== Cct6b – Chaperonin containing TCP1 subunit 6B, Rattus norvegicus ==

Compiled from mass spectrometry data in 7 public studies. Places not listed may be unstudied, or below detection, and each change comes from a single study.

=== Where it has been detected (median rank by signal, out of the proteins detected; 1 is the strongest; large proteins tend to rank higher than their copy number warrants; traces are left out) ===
* spermatids | no. 170 of 4200 (1 study)
* spermatocytes | no. 250 of 4300 (1 study)
* bone marrow mesenchymal stromal cells | no. 910 of 7300 (1 study)
* PC12 cells | no. 690 of 3600 (1 study)
* testis | no. 840 of 4400 (2 studies, 420 to 1300)
* kidney | no. 1500 of 6200 (2 studies, 1400 to 1500)
* Sertoli cells | no. 1500 of 4400 (1 study)

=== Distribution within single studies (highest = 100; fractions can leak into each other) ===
* testis 100, kidney 62

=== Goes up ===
* angiotumoroids of primary rat breast tumor cells co-cultured with adipose-derived microvascular fragments in low-attachment culture vs spheroids of rat adipose-derived microvascular fragments grown in low-attachment culture; angiotumoroid (tumor cells plus microvascular fragments) vs microvascular fragment spheroid: 2× (n=4)

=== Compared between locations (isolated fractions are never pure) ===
* Rattus norvegicus; testis vs kidney: 1.6× higher (n=4)